# Sus scrofa PSAP, Prosaposin

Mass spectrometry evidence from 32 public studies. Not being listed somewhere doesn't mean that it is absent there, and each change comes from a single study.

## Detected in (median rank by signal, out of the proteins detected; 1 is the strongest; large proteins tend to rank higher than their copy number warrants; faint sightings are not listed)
- liver [rank 61 of 5600 (1 study)]
- airway leukocytes [rank 93 of 2400 (1 study)]
- cerebrospinal fluid [rank 73 of 740 (1 study)]
- cerebral cortex [rank 220 of 4600 (1 study)]
- glomerulus [rank 130 of 1400 (1 study)]
- lung upper lobe [rank 200 of 2900 (1 study)]
- peripheral blood mononuclear cells [rank 210 of 2800 (1 study)]
- lung lower lobe [rank 230 of 3200 (1 study)]
- caudate nucleus [rank 340 of 5100 (1 study)]
- lung [rank 270 of 2800 (2 studies, 170 to 370)]
- anterior pituitary cells [rank 450 of 6400 (1 study)]
- granulosa cells [rank 360 of 3700 (2 studies, 81 to 630)]
- endometrium [rank 430 of 5100 (1 study)]
- pancreas [rank 510 of 6500 (2 studies, 330 to 680)]
- heart [rank 390 of 2400 (1 study)]
- fermented sausage (Sus scrofa with Lactococcus lactis) [rank 360 of 1900 (1 study)]
- pituitary gland [rank 690 of 6400 (1 study)]
- left atrium [rank 670 of 5200 (1 study)]
- right atrium [rank 720 of 5200 (1 study)]
- skeletal muscle [rank 280 of 780 (1 study)]
- jejunum (Sus scrofa domesticus with Porcine epidemic diarrhea virus) [rank 370 of 1300 (1 study)]
- longissimus dorsi muscle [rank 800 of 5100 (1 study)]
- jejunum [rank 450 of 1300 (1 study)]
- right ventricle [rank 890 of 5000 (1 study)]
- left ventricle [rank 910 of 5000 (1 study)]
- skeletal muscle [rank 870 of 3000 (1 study)]
- lung [rank 1100 of 4200 (2 studies, 340 to 1800)]
- heart left ventricle [rank 630 of 1300 (1 study)]
- oocytes [rank 870 of 1700 (1 study)]
- sperm [rank 990 of 1800 (1 study)]
- proximal colon [rank 1500 of 3500 (1 study)]
- IPEC-J2 cells (Sus scrofa with Salmonella enterica) [rank 1200 of 2100 (1 study)]
- IPEC-J2 cells [rank 1300 of 2000 (1 study)]
- stomach pylorus [rank 1700 of 3000 (1 study)]
- distal colon [rank 1700 of 3200 (1 study)]
- breast [rank 1400 of 2200 (1 study)]
- cecum [rank 2300 of 3500 (1 study)]

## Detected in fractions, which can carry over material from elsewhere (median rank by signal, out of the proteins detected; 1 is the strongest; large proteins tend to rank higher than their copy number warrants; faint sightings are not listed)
- blood plasma, depleted of abundant proteins [rank 250 of 1100 (1 study)]
- seminal plasma, extracellular vesicles [rank 320 of 1700 (1 study)]
- gastric parietal cells, stimulation-associated vesicles [rank 500 of 2400 (1 study)]

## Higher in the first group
- abdominal sepsis with early APRV vs sham laparotomy — blood plasma of female Yorkshire pigs depleted of abundant proteins, 36 h into the experiment — 1.9-fold (n=4)
- 6 months vs 0 months old, small-body Lijiang pigs — longissimus dorsi muscle of small-body Lijiang pigs — 1.6-fold (n=3)
- Duchenne muscular dystrophy model (DMD exon 52 deletion) vs wild type — skeletal muscle (tibialis cranialis) of 3.5-month-old pigs — 1.7-fold (n=3)